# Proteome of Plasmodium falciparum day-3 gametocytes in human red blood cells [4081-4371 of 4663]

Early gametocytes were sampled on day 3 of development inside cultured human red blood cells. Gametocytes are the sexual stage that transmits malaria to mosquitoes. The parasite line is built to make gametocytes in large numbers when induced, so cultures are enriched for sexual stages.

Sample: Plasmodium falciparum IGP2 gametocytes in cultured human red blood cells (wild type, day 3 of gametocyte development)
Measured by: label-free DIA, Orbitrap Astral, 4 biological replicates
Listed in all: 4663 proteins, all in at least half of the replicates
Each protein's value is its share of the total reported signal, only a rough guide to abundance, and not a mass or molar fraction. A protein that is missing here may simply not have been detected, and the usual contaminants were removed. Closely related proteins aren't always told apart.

| Rank | Gene | Protein name | Abundance (ppm) | Found in |
| --- | --- | --- | --- | --- |
| 4081 | PF3D7_1038100 | GDP dissociation inhibitor, putative | 7.5 | 4/4 |
| 4082 | PF3D7_1107500 | Prefoldin, putative | 7.5 | 4/4 |
| 4083 | PF3D7_1245300 | NEDD8-conjugating enzyme UBC12, putative | 7.5 | 4/4 |
| 4084 | PF3D7_0917200 | Uncharacterized protein | 7.5 | 4/4 |
| 4085 | PF3D7_0828200 | leucine--tRNA ligase | 7.4 | 4/4 |
| 4086 | PF3D7_1207800 | Uncharacterized protein | 7.4 | 4/4 |
| 4087 | PF3D7_0516600 | Translation initiation factor IF-2, chloroplastic | 7.4 | 4/4 |
| 4088 | PF3D7_0507000 | Uncharacterized protein | 7.4 | 4/4 |
| 4089 | PF3D7_1200300 | Rifin | 7.4 | 4/4 |
| 4090 | PF3D7_0933400 | Uncharacterized protein | 7.4 | 4/4 |
| 4091 | PF3D7_1117200 | Uncharacterized protein | 7.4 | 4/4 |
| 4092 | PF3D7_1433800 | Uncharacterized protein | 7.4 | 4/4 |
| 4093 | PF3D7_0614700 | F-box domain-containing protein | 7.4 | 4/4 |
| 4094 | rpl2 | Apicoplast ribosomal protein L2 | 7.4 | 4/4 |
| 4095 | PF3D7_0408000 | Uncharacterized protein | 7.4 | 4/4 |
| 4096 | PF3D7_1123700 | Large ribosomal subunit protein mL54 | 7.3 | 4/4 |
| 4097 | PF3D7_1206900 | Uncharacterized protein | 7.3 | 4/4 |
| 4098 | PF3D7_0804700 | Uncharacterized protein | 7.3 | 4/4 |
| 4099 | PF3D7_0901500 | Rifin | 7.3 | 4/4 |
| 4100 | PF3D7_1427000 | Trigger factor C-terminal domain-containing protein | 7.3 | 4/4 |
| 4101 | PF3D7_1028000 | Methyltransferase, putative | 7.3 | 4/4 |
| 4102 | PF3D7_1023400 | HORMA domain protein, putative | 7.2 | 4/4 |
| 4103 | FD | Ferredoxin, apicoplast | 7.2 | 4/4 |
| 4104 | PF3D7_1127900 | Uncharacterized protein | 7.2 | 4/4 |
| 4105 | PF3D7_0720900 | Tetratricopeptide repeat protein, putative | 7.2 | 4/4 |
| 4106 | PF3D7_1028600 | Uncharacterized protein | 7.2 | 4/4 |
| 4107 | PF3D7_0419000 | Uncharacterized protein | 7.2 | 4/4 |
| 4108 | PF3D7_0812220 | GTPase, putative | 7.2 | 4/4 |
| 4109 | LipL2 | Inactive lipoate--protein ligase 2 | 7.2 | 4/4 |
| 4110 | PF3D7_1215700 | Uncharacterized protein | 7.2 | 4/4 |
| 4111 | PF3D7_1313600 | Clu domain-containing protein | 7.2 | 4/4 |
| 4112 | PF3D7_1469900 | Protein MGET | 7.1 | 4/4 |
| 4113 | PF3D7_0615900 | Protein phosphatase, putative | 7.1 | 4/4 |
| 4114 | PF3D7_1252800 | Plasmodium RESA N-terminal domain-containing protein | 7.1 | 4/4 |
| 4115 | PF3D7_MIT02100 | Cytochrome c oxidase subunit 1 | 7.1 | 4/4 |
| 4116 | PF3D7_0308800 | Uncharacterized protein | 7 | 4/4 |
| 4117 | PF3D7_1019300 | Zinc finger protein, putative | 7 | 4/4 |
| 4118 | PF3D7_1336600 | Uncharacterized protein | 7 | 4/4 |
| 4119 | PF3D7_0507400 | Subtilisin propeptide-like protein | 7 | 4/4 |
| 4120 | PF3D7_1235800 | Uncharacterized protein | 7 | 4/4 |
| 4121 | PF3D7_0508100 | SET domain protein, putative | 7 | 4/4 |
| 4122 | PF3D7_0913100 | Heptatricopeptide repeat-containing protein, putative | 7 | 4/4 |
| 4123 | PF3D7_1350000 | Uncharacterized protein | 7 | 4/4 |
| 4124 | PF3D7_1207400 | Uncharacterized protein | 7 | 4/4 |
| 4125 | PF3D7_0806600 | Kinesin-like protein, putative | 7 | 4/4 |
| 4126 | PF3D7_1140900 | Uncharacterized protein | 7 | 4/4 |
| 4127 | PF3D7_1146500 | Leucine-rich repeat protein | 7 | 4/4 |
| 4128 | PF3D7_1337900 | Uncharacterized protein | 6.9 | 4/4 |
| 4129 | PF3D7_1222500 | Diphthine--ammonia ligase | 6.9 | 4/4 |
| 4130 | PF3D7_1365300 | Uncharacterized protein | 6.9 | 4/4 |
| 4131 | PF3D7_1346000 | Dynactin subunit 2, putative | 6.9 | 4/4 |
| 4132 | PF3D7_1248100 | tRNA N(3)-methylcytidine methyltransferase | 6.9 | 4/4 |
| 4133 | PF3D7_1147500 | Protein farnesyltransferase subunit beta | 6.9 | 4/4 |
| 4134 | PF3D7_0209600 | Transporter, putative | 6.9 | 4/4 |
| 4135 | PF3D7_0817400 | Phosphatase, putative | 6.9 | 4/4 |
| 4136 | PF3D7_1034600 | Translation initiation factor IF-3, putative | 6.8 | 4/4 |
| 4137 | PF3D7_1024600 | RAP protein, putative | 6.8 | 4/4 |
| 4138 | PF3D7_0929300 | Uncharacterized protein | 6.8 | 4/4 |
| 4139 | PF3D7_0922000 | Dynein intermediate chain, putative | 6.8 | 4/4 |
| 4140 | PF3D7_0306300 | Glutaredoxin-1 | 6.8 | 4/4 |
| 4141 | PF3D7_0503100 | 4-diphosphocytidyl-2-C-methyl-D-erythritol kinase, putative | 6.8 | 4/4 |
| 4142 | PF3D7_0520600 | Bis(5'-nucleosyl)-tetraphosphatase [asymmetrical] | 6.7 | 4/4 |
| 4143 | PF3D7_0424400 | Surface-associated interspersed protein 4.2 (SURFIN 4.2) | 6.7 | 4/4 |
| 4144 | PF3D7_0207700 | Serine repeat antigen 4 | 6.7 | 4/4 |
| 4145 | PF3D7_0906700 | Leucine-rich repeat protein | 6.7 | 4/4 |
| 4146 | PF3D7_1418200 | Uncharacterized protein | 6.7 | 4/4 |
| 4147 | PF3D7_0929600 | G2 protein, putative | 6.7 | 4/4 |
| 4148 | PF11_0213 | Uncharacterized protein PF3D7_1120600 | 6.7 | 4/4 |
| 4149 | PF3D7_0417900 | Uncharacterized protein | 6.7 | 4/4 |
| 4150 | PF3D7_1468300 | Leucine-rich repeat-containing protein 51 | 6.6 | 4/4 |
| 4151 | PF3D7_0722800 | Uncharacterized protein | 6.6 | 4/4 |
| 4152 | PF3D7_1449800 | Uncharacterized protein | 6.6 | 4/4 |
| 4153 | PF3D7_0205700.2 | RNA-binding protein, putative | 6.6 | 4/4 |
| 4154 | PF3D7_1242100 | Uncharacterized protein | 6.6 | 4/4 |
| 4155 | PF3D7_0821100 | Protein kinase 1 | 6.6 | 4/4 |
| 4156 | PF3D7_1007400 | Uncharacterized protein | 6.6 | 4/4 |
| 4157 | PF3D7_0712000 | Erythrocyte membrane protein 1, PfEMP1 | 6.6 | 4/4 |
| 4158 | PF3D7_0407400 | Uncharacterized protein | 6.6 | 4/4 |
| 4159 | PF3D7_0216500 | WD repeat-containing protein | 6.6 | 4/4 |
| 4160 | PF3D7_1244400 | RNA-binding protein, putative | 6.5 | 4/4 |
| 4161 | PF3D7_0624900 | GAS8-like protein, putative | 6.5 | 4/4 |
| 4162 | PF3D7_0811800 | Uncharacterized protein | 6.5 | 4/4 |
| 4163 | PF3D7_1210500 | Uncharacterized protein | 6.5 | 4/4 |
| 4164 | PF3D7_0416300 | DNA helicase MCM9, putative | 6.5 | 4/4 |
| 4165 | PF3D7_1402000 | Exopolyphosphatase | 6.5 | 4/4 |
| 4166 | PF3D7_1038300 | Leucine-rich repeat protein | 6.5 | 4/4 |
| 4167 | PF3D7_1242600 | Protein farnesyltransferase/geranylgeranyltransferase type-1 subunit alpha | 6.5 | 4/4 |
| 4168 | PF3D7_0217000 | Uncharacterized protein | 6.4 | 4/4 |
| 4169 | PF3D7_1102400 | Phosphopantothenate--cysteine ligase, putative | 6.4 | 4/4 |
| 4170 | PF3D7_0703400 | Uncharacterized protein | 6.4 | 4/4 |
| 4171 | PF3D7_1305600 | Site-2 protease S2P, putative | 6.4 | 4/4 |
| 4172 | PF3D7_1306300 | SAM dependent methyltransferase, putative | 6.4 | 4/4 |
| 4173 | PF3D7_1217300 | GTPase Der | 6.4 | 4/4 |
| 4174 | PF3D7_0710400 | DNA repair protein RAD14, putative | 6.4 | 4/4 |
| 4175 | PF3D7_1204100 | Uncharacterized protein | 6.4 | 4/4 |
| 4176 | PF3D7_0715300 | Calcium/calmodulin-dependent protein kinase, putative | 6.4 | 4/4 |
| 4177 | PF3D7_1137700 | Calcium-binding protein, putative | 6.4 | 4/4 |
| 4178 | PF3D7_0808700 | Erythrocyte membrane protein 1, PfEMP1 | 6.4 | 4/4 |
| 4179 | PF3D7_0816300 | Generative cell specific-1/HAP2 domain-containing protein | 6.4 | 4/4 |
| 4180 | PF3D7_1220300 | Cell cycle associated protein, putative | 6.3 | 4/4 |
| 4181 | PF3D7_0521500 | Ribosomal large subunit pseudouridylate synthase, putative | 6.3 | 4/4 |
| 4182 | PF3D7_0612600 | Cytoplasmic tRNA 2-thiolation protein 1 | 6.3 | 4/4 |
| 4183 | PF3D7_1118800 | Actin-related protein 2/3 complex subunit 1, putative | 6.3 | 4/4 |
| 4184 | PF3D7_1006000 | IMP1-like protein, putative | 6.3 | 4/4 |
| 4185 | PF3D7_0504700 | Centrosomal protein CEP120, putative | 6.2 | 4/4 |
| 4186 | PF3D7_0416100 | Glutamyl-tRNA(Gln) amidotransferase subunit A | 6.2 | 4/4 |
| 4187 | PF3D7_0109700 | rRNA biogenesis protein RRP36 | 6.2 | 4/4 |
| 4188 | PF3D7_0813100 | Uncharacterized protein | 6.2 | 4/4 |
| 4189 | PF3D7_1236900 | Uncharacterized protein | 6.2 | 4/4 |
| 4190 | PF3D7_1225100 | Isoleucine--tRNA ligase, putative | 6.2 | 4/4 |
| 4191 | PF3D7_0823000 | Serine/threonine protein kinase VPS15, putative | 6.2 | 4/4 |
| 4192 | PF3D7_0514600 | Ribose-5-phosphate isomerase | 6.1 | 4/4 |
| 4193 | PF3D7_1024400 | Uncharacterized protein | 6.1 | 4/4 |
| 4194 | PF3D7_1012000 | RING zinc finger protein, putative | 6.1 | 4/4 |
| 4195 | PF3D7_1037800 | Dynein intermediate chain, putative | 6.1 | 4/4 |
| 4196 | PF3D7_0203600 | Uncharacterized protein | 6.1 | 4/4 |
| 4197 | PF3D7_0621400 | Inner membrane complex protein 1j, putative | 6.1 | 4/4 |
| 4198 | PF3D7_0613000.3 | Uncharacterized protein | 6.1 | 4/4 |
| 4199 | PF3D7_1472500 | Uncharacterized protein | 6.1 | 4/4 |
| 4200 | PF3D7_0618400 | LMBR1 domain-containing protein, putative | 6 | 4/4 |
| 4201 | PF3D7_1218700 | Uncharacterized protein | 6 | 4/4 |
| 4202 | PF3D7_0701600 | Pfmc-2TM Maurer's cleft two transmembrane protein | 6 | 4/4 |
| 4203 | PF3D7_1026300 | Uncharacterized protein | 6 | 4/4 |
| 4204 | PF3D7_1242900 | Mitochondrial import inner membrane translocase subunit | 6 | 4/4 |
| 4205 | PF3D7_0313500 | Ras-like G protein | 6 | 4/4 |
| 4206 | PF3D7_1030800 | Calmodulin | 6 | 4/4 |
| 4207 | PF3D7_0517600 | F-actin-capping protein subunit beta | 6 | 4/4 |
| 4208 | PF3D7_1212200 | RAP domain-containing protein | 6 | 4/4 |
| 4209 | PF3D7_0826000 | Uncharacterized protein | 6 | 4/4 |
| 4210 | PF3D7_0220500 | Uncharacterized protein | 6 | 4/4 |
| 4211 | PF3D7_0630800 | TPH domain-containing protein, putative | 6 | 4/4 |
| 4212 | PF3D7_1302600 | Deoxyhypusine hydroxylase | 6 | 4/4 |
| 4213 | PF3D7_1429000 | Protein archease-like | 5.9 | 4/4 |
| 4214 | PF3D7_1000100 | Erythrocyte membrane protein 1, PfEMP1 | 5.9 | 4/4 |
| 4215 | PF3D7_1366100 | DIP13 homolog, putative | 5.9 | 4/4 |
| 4216 | PF3D7_0515500 | Amino acid transporter, putative | 5.9 | 4/4 |
| 4217 | PF3D7_1232800 | Uncharacterized protein | 5.9 | 4/4 |
| 4218 | PF3D7_0312900 | Uncharacterized protein | 5.9 | 4/4 |
| 4219 | PF3D7_1249000 | Uncharacterized protein | 5.9 | 4/4 |
| 4220 | PF3D7_1465400 | Uncharacterized protein | 5.9 | 4/4 |
| 4221 | PF3D7_0718800 | Uncharacterized protein | 5.9 | 4/4 |
| 4222 | PF3D7_0628800 | Glutamyl-tRNA(Gln) amidotransferase subunit B | 5.9 | 4/4 |
| 4223 | FP2B | Falcipain-2b | 5.8 | 4/4 |
| 4224 | PF3D7_1129700 | Uncharacterized protein | 5.8 | 4/4 |
| 4225 | VPS60 | Putative vacuolar protein sorting-associated protein 60 | 5.8 | 4/4 |
| 4226 | PF3D7_1200900 | Plasmodium RESA N-terminal domain-containing protein | 5.8 | 4/4 |
| 4227 | PF3D7_0420500 | Tyrosine-protein phosphatase domain-containing protein | 5.8 | 4/4 |
| 4228 | PF3D7_1461500 | Meiotic nuclear division protein 1, putative | 5.8 | 4/4 |
| 4229 | PF3D7_0219800 | Plasmodium RESA N-terminal domain-containing protein | 5.8 | 4/4 |
| 4230 | PF3D7_1369300 | Uncharacterized protein | 5.8 | 4/4 |
| 4231 | K2 | Potassium channel K2 | 5.7 | 4/4 |
| 4232 | PF3D7_0303900 | Phosphatidylethanolamine-binding protein, putative | 5.7 | 4/4 |
| 4233 | PF3D7_1431200 | OST-HTH associated domain protein, putative | 5.7 | 4/4 |
| 4234 | PF3D7_1444000 | Uncharacterized protein | 5.7 | 4/4 |
| 4235 | PF3D7_0307900 | Uncharacterized protein | 5.7 | 4/4 |
| 4236 | PF3D7_1335500 | DNA replication complex GINS protein, putative | 5.7 | 4/4 |
| 4237 | PF3D7_0830900 | Plasmodium RESA N-terminal domain-containing protein | 5.7 | 4/4 |
| 4238 | PF3D7_1337700 | Phosphoinositide-binding protein PH2 | 5.7 | 4/4 |
| 4239 | PF3D7_0207900 | Serine repeat antigen 2 | 5.7 | 4/4 |
| 4240 | PF3D7_0623300 | EGF-like membrane protein, putative | 5.6 | 4/4 |
| 4241 | PF3D7_1316200 | ADP-ribosylation factor, putative | 5.6 | 4/4 |
| 4242 | PF3D7_1224100 | Uncharacterized protein | 5.6 | 4/4 |
| 4243 | PF3D7_1453100 | Dynactin subunit 4 | 5.6 | 4/4 |
| 4244 | PF3D7_1143500 | Regulator of chromosome condensation | 5.6 | 4/4 |
| 4245 | PF3D7_1348500 | TBC domain protein, putative | 5.6 | 4/4 |
| 4246 | PF3D7_0314200 | Uncharacterized protein | 5.6 | 4/4 |
| 4247 | rpoB | DNA-directed RNA polymerase subunit beta | 5.6 | 4/4 |
| 4248 | PF3D7_1015500 | Nucleotidyltransferase, putative | 5.6 | 4/4 |
| 4249 | rpoC2 | DNA-directed RNA polymerase subunit beta'' | 5.6 | 4/4 |
| 4250 | PF3D7_0824100 | Exonuclease, putative | 5.6 | 4/4 |
| 4251 | PF3D7_1232700 | Uncharacterized protein | 5.5 | 4/4 |
| 4252 | PF3D7_0419300 | Uncharacterized protein | 5.5 | 4/4 |
| 4253 | PF3D7_1201300 | Liver stage associated protein 1 | 5.5 | 4/4 |
| 4254 | PF3D7_1119100 | tRNA (guanine(9)-N(1))-methyltransferase | 5.5 | 4/4 |
| 4255 | PF3D7_1366000 | Uncharacterized protein | 5.5 | 4/4 |
| 4256 | PF3D7_0320500 | nicotinamidase | 5.5 | 4/4 |
| 4257 | PF3D7_1221400 | Inner membrane complex protein 1h, putative | 5.5 | 4/4 |
| 4258 | PF3D7_1146100 | PH domain-containing protein | 5.5 | 4/4 |
| 4259 | PF3D7_0807400 | Coenzyme Q-binding protein COQ10 homolog, mitochondrial | 5.5 | 4/4 |
| 4260 | PF3D7_0419100 | Uncharacterized protein | 5.4 | 4/4 |
| 4261 | PF3D7_1468000 | Uncharacterized protein | 5.4 | 4/4 |
| 4262 | PF3D7_1470100 | Uncharacterized protein | 5.4 | 4/4 |
| 4263 | PF3D7_1415100 | Uncharacterized protein | 5.4 | 4/4 |
| 4264 | PF3D7_0411400 | ATP-dependent RNA helicase | 5.4 | 4/4 |
| 4265 | PF3D7_0805400 | N-acetyltransferase, GNAT family, putative | 5.4 | 4/4 |
| 4266 | PF3D7_0204000 | Condensin-2 complex subunit H2, putative | 5.4 | 4/4 |
| 4267 | PF3D7_0613600 | Uncharacterized protein | 5.4 | 4/4 |
| 4268 | PFA0635c | Uncharacterized protein PFA0635c | 5.4 | 4/4 |
| 4269 | PF3D7_0321300 | Uncharacterized protein | 5.4 | 4/4 |
| 4270 | PF3D7_0913800 | Uncharacterized protein | 5.4 | 4/4 |
| 4271 | PF3D7_1436900 | Bis(5'-adenosyl)-triphosphatase | 5.4 | 4/4 |
| 4272 | PF3D7_0730500 | Uncharacterized protein | 5.4 | 4/4 |
| 4273 | PF3D7_1003200 | Ribosome-binding factor A, putative | 5.4 | 4/4 |
| 4274 | PF3D7_1475800 | Uncharacterized protein | 5.4 | 3/4 |
| 4275 | PF3D7_0717400 | Queuine tRNA-ribosyltransferase, putative | 5.4 | 4/4 |
| 4276 | PF3D7_API03500 | Apicoplast ribosomal protein L11, putative | 5.4 | 4/4 |
| 4277 | PF3D7_1238400 | Uncharacterized protein | 5.4 | 4/4 |
| 4278 | PF3D7_1308500 | Uncharacterized protein | 5.3 | 4/4 |
| 4279 | PF3D7_1457400 | Uncharacterized protein | 5.3 | 4/4 |
| 4280 | PF3D7_1111600 | Endonuclease/exonuclease/phosphatase family protein, putative | 5.3 | 4/4 |
| 4281 | PF3D7_0909100 | Uncharacterized protein | 5.3 | 4/4 |
| 4282 | PF3D7_0819800 | Uncharacterized protein | 5.3 | 4/4 |
| 4283 | PF3D7_0722900 | Uncharacterized protein | 5.3 | 4/4 |
| 4284 | PF3D7_1007100 | Roadblock/LC7 domain-containing protein, putative | 5.3 | 4/4 |
| 4285 | PF3D7_1455100 | protein-tyrosine-phosphatase | 5.3 | 4/4 |
| 4286 | PF3D7_0609500 | VWFA domain-containing protein | 5.3 | 4/4 |
| 4287 | PF3D7_0819200 | Perforin-like protein 5 | 5.3 | 3/4 |
| 4288 | PF3D7_0206500 | Uncharacterized protein | 5.2 | 4/4 |
| 4289 | AKLP2 | Inactive adenylate kinase | 5.2 | 4/4 |
| 4290 | PF3D7_1352600 | Protein kinase, putative | 5.2 | 4/4 |
| 4291 | PF3D7_0103700 | L-seryl-tRNA(Sec) kinase, putative | 5.2 | 4/4 |
| 4292 | PF3D7_0414100 | Uncharacterized protein | 5.2 | 4/4 |
| 4293 | PF3D7_0628500 | Uncharacterized protein | 5.2 | 4/4 |
| 4294 | PF3D7_1146600 | Oocyst rupture protein 1, putative | 5.2 | 4/4 |
| 4295 | PF3D7_1318000 | Uncharacterized protein | 5.2 | 4/4 |
| 4296 | PF3D7_0112800 | Plasmodium RESA N-terminal domain-containing protein | 5.2 | 4/4 |
| 4297 | PF3D7_0902800 | Serine repeat antigen 9 | 5.2 | 4/4 |
| 4298 | PF3D7_1020300 | Cytoplasmic dynein intermediate chain, putative | 5.2 | 4/4 |
| 4299 | PF3D7_1464300 | Uncharacterized protein | 5.2 | 4/4 |
| 4300 | PF3D7_1217700 | Uncharacterized protein | 5.2 | 4/4 |
| 4301 | PF3D7_0410700 | Ribosome biogenesis GTPase A, putative | 5.2 | 4/4 |
| 4302 | PF3D7_0104700 | Major facilitator superfamily-related transporter, putative | 5.2 | 4/4 |
| 4303 | PF3D7_0931700 | PIH1 domain-containing protein, putative | 5.1 | 4/4 |
| 4304 | FNR | Ferredoxin--NADP reductase, apicoplast | 5.1 | 4/4 |
| 4305 | PF3D7_1037400 | RING-type E3 ubiquitin transferase | 5.1 | 4/4 |
| 4306 | PF3D7_0921100 | Uncharacterized protein | 5.1 | 4/4 |
| 4307 | PF3D7_0509500 | ERCC4 domain-containing protein, putative | 5.1 | 4/4 |
| 4308 | PF3D7_1449400 | Crossover junction endonuclease MUS81 | 5.1 | 4/4 |
| 4309 | PF3D7_0809800 | Uncharacterized protein | 5.1 | 4/4 |
| 4310 | PF3D7_1338400 | SprT-like domain-containing protein, putative | 5.1 | 3/4 |
| 4311 | PF3D7_0517200 | Thioredoxin-like associated protein 2 | 5.1 | 4/4 |
| 4312 | PF3D7_1014200 | Male gamete fusion factor HAP2, putative | 5.1 | 4/4 |
| 4313 | PF3D7_0930700 | Uncharacterized protein | 5 | 4/4 |
| 4314 | PF3D7_0927700 | Serine/threonine-protein phosphatase | 5 | 4/4 |
| 4315 | PF3D7_0918800 | Dihydrouridine synthase, putative | 5 | 4/4 |
| 4316 | PF3D7_1252900 | Plasmodium RESA N-terminal domain-containing protein | 5 | 4/4 |
| 4317 | PF3D7_1143700 | Uncharacterized protein | 5 | 4/4 |
| 4318 | PF3D7_1212300 | WD repeat-containing protein, putative | 5 | 4/4 |
| 4319 | PF3D7_1307400 | Uncharacterized protein | 5 | 4/4 |
| 4320 | PF3D7_0319800 | Uncharacterized protein | 5 | 4/4 |
| 4321 | PF3D7_1139500.1 | AAA family ATPase, putative | 5 | 4/4 |
| 4322 | PF3D7_0816100 | Phosphopantothenoylcysteine decarboxylase, putative | 4.9 | 4/4 |
| 4323 | PF3D7_1432600 | Rad4 beta-hairpin domain-containing protein | 4.9 | 4/4 |
| 4324 | PF3D7_1301900 | Uncharacterized protein | 4.9 | 3/4 |
| 4325 | PF3D7_1133700 | FHA domain-containing protein, putative | 4.9 | 4/4 |
| 4326 | PF3D7_1219300 | Erythrocyte membrane protein 1, PfEMP1 | 4.9 | 4/4 |
| 4327 | PF3D7_1367200 | CLAMP domain-containing protein, putative | 4.9 | 4/4 |
| 4328 | PF3D7_0203100 | Protein kinase, putative | 4.9 | 4/4 |
| 4329 | PF3D7_1367900 | Uncharacterized protein | 4.9 | 4/4 |
| 4330 | PF3D7_1334600 | MSP7-like protein | 4.8 | 4/4 |
| 4331 | PF3D7_1331500 | CCAAT-box DNA binding protein subunit B | 4.8 | 4/4 |
| 4332 | PF3D7_0209700 | RING zinc finger protein, putative | 4.8 | 4/4 |
| 4333 | PF3D7_1354000 | Uncharacterized protein | 4.8 | 4/4 |
| 4334 | PF3D7_0621000 | RNA polymerase sigma-70 region 3 domain-containing protein | 4.8 | 4/4 |
| 4335 | PF3D7_1313700 | Maf-like protein, putative | 4.8 | 4/4 |
| 4336 | PF3D7_0311900 | Heptatricopeptide repeat-containing protein, putative | 4.8 | 4/4 |
| 4337 | PF3D7_0730300 | AP2 domain transcription factor AP2-L, putative | 4.8 | 4/4 |
| 4338 | PF3D7_0926000 | Protein kinase, putative | 4.8 | 4/4 |
| 4339 | PF3D7_0706600 | Uncharacterized protein | 4.8 | 4/4 |
| 4340 | PF3D7_1232000 | Phenylalanine--tRNA ligase | 4.8 | 4/4 |
| 4341 | PF3D7_0324900 | Erythrocyte membrane protein 1, PfEMP1 | 4.7 | 4/4 |
| 4342 | PF3D7_1207200 | C3H1-type domain-containing protein | 4.7 | 4/4 |
| 4343 | PF3D7_1210200 | Zinc finger protein, putative | 4.7 | 4/4 |
| 4344 | PF3D7_0605400 | Calcium-binding protein, putative | 4.7 | 4/4 |
| 4345 | PF3D7_0425200 | Uncharacterized protein | 4.7 | 4/4 |
| 4346 | PF3D7_1200200 | Rifin | 4.7 | 4/4 |
| 4347 | PF3D7_0913900 | arginine--tRNA ligase | 4.7 | 4/4 |
| 4348 | PF3D7_0107900 | S1 motif domain-containing protein | 4.7 | 4/4 |
| 4349 | PF3D7_0616700 | Ras GTPAse, putative | 4.7 | 4/4 |
| 4350 | PF3D7_0906300 | Maf-like protein, putative | 4.7 | 4/4 |
| 4351 | PF3D7_0510800 | WD repeat-containing protein, putative | 4.7 | 4/4 |
| 4352 | PF3D7_1459500 | Uncharacterized protein | 4.7 | 4/4 |
| 4353 | PF3D7_1207900 | RAP domain-containing protein | 4.7 | 4/4 |
| 4354 | PF3D7_1314800 | Ubiquitin-like protein, putative | 4.7 | 4/4 |
| 4355 | PF3D7_0906890 | Uncharacterized protein | 4.6 | 4/4 |
| 4356 | PF3D7_1363700 | indole-3-glycerol-phosphate synthase | 4.6 | 4/4 |
| 4357 | PF3D7_0827700 | Magnesium transporter, putative | 4.6 | 4/4 |
| 4358 | PF3D7_0404000 | Uncharacterized protein | 4.6 | 4/4 |
| 4359 | PF3D7_1224200 | BRO1 domain-containing protein, putative | 4.6 | 4/4 |
| 4360 | PF3D7_1456900 | Uncharacterized protein | 4.6 | 4/4 |
| 4361 | PF3D7_1403500 | Dynein light chain, putative | 4.6 | 4/4 |
| 4362 | PF3D7_0832500 | Rifin | 4.6 | 4/4 |
| 4363 | PF3D7_1312000 | Malonyl CoA-acyl carrier protein transacylase | 4.6 | 4/4 |
| 4364 | PF3D7_1031100 | Uncharacterized protein | 4.6 | 3/4 |
| 4365 | PF3D7_1145300 | Cysteine-rich PDZ-binding protein | 4.6 | 4/4 |
| 4366 | PF3D7_0917300 | Uncharacterized protein | 4.6 | 4/4 |
| 4367 | PF3D7_0304300 | Uncharacterized protein | 4.6 | 4/4 |
| 4368 | PF3D7_1121900 | non-specific serine/threonine protein kinase | 4.6 | 4/4 |
| 4369 | PF3D7_1149900 | Stevor | 4.6 | 4/4 |
| 4370 | PF3D7_1204400 | Sexual stage-specific protein G37, putative | 4.6 | 4/4 |
| 4371 | PF3D7_0403600 | Uncharacterized protein | 4.5 | 4/4 |